Rattus norvegicus Acsm2 Acyl-coenzyme A synthetase ACSM2, mitochondrial

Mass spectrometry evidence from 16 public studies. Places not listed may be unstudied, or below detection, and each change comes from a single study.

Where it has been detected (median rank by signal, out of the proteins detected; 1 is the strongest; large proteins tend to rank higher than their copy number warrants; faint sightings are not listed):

• kidney tubules [no. 96 of 5900 (1 study)]
• kidney [no. 120 of 4000 (6 studies, 84 to 1500)]
• glomerulus [no. 200 of 6200 (1 study)]
• liver [no. 1100 of 3300 (11 studies, middle half 780 to 1500)]

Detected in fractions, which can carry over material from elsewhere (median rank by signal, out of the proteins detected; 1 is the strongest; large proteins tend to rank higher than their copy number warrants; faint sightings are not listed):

• outer renal cortex, depleted of abundant proteins [no. 48 of 1500 (1 study)]
• juxtamedullary renal cortex, depleted of abundant proteins [no. 50 of 1500 (1 study)]
• kidney, mitochondria [no. 130 of 810 (1 study)]

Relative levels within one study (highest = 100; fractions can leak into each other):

• kidney 100, liver 6
• kidney 100

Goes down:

• pregnancy (day 18 of gestation) vs non-pregnant, in liver of adult female Wistar rats: 4.2-fold (n=7)

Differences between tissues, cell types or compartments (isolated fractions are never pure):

• brain vs liver, in Rattus norvegicus: quantified only in liver (n=3)
• kidney vs lung, in Rattus norvegicus: quantified only in kidney (n=8, technical repeats)
• kidney vs liver, in Rattus norvegicus: 12-fold higher (n=3)
• tubules vs glomeruli, after ex vivo perifusion, in Rattus norvegicus: 2.4-fold higher (n=3)
• lung vs kidney, in Rattus norvegicus: quantified only in kidney (n=4)
• testis vs kidney, in Rattus norvegicus: quantified only in kidney (n=4)
• testis vs liver, in Rattus norvegicus: quantified only in liver (n=3)